== NCU02264 Prefoldin subunit 3, variant, Neurospora crassa ==

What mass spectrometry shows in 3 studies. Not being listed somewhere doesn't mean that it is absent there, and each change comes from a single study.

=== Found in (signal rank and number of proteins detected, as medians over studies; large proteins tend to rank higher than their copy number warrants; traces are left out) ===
- cultured cells [#1400 of 3200 (2 studies)]
- conidia [#2000 of 3600 (1 study)]
- mycelium [#2400 of 3600 (1 study)]